DRAP1, DR1 associated protein 1, Sus scrofa

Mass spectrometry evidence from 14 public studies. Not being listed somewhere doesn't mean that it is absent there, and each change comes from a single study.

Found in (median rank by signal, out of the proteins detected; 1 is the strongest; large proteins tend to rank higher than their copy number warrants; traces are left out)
- granulosa cells	#960 of 4300 (1 study)
- pancreatic ductal organoids	#2300 of 8300 (1 study)
- liver	#2100 of 5600 (1 study)
- duodenum	#1700 of 3500 (1 study)
- lung	#1900 of 4600 (1 study)
- peripheral blood mononuclear cells	#1800 of 2800 (1 study)
- distal colon	#1900 of 3200 (1 study)
- heart left ventricle	#2000 of 3500 (1 study)
- cecum	#2000 of 3500 (1 study)
- airway leukocytes	#1700 of 2400 (1 study)
- endometrium	#2500 of 5100 (1 study)
- pancreas	#2900 of 6500 (2 studies, 2400 to 3400)
- stomach pylorus	#2000 of 3000 (1 study)
- jejunum	#2200 of 3500 (1 study)
- longissimus dorsi muscle	#2700 of 5100 (1 study)
- left ventricle	#2800 of 5000 (1 study)
- right atrium	#2900 of 5200 (1 study)
- left atrium	#2900 of 5200 (1 study)
- right ventricle	#2900 of 5000 (1 study)
- lung	#2800 of 4200 (2 studies, 1600 to 4000)

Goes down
- longissimus dorsi muscle of large-body Lijiang pigs | 6 months vs 0 months old, large-body Lijiang pigs | 1.9× (n=3)
- longissimus dorsi muscle of small-body Lijiang pigs | 6 months vs 0 months old, small-body Lijiang pigs | 1.8× (n=3)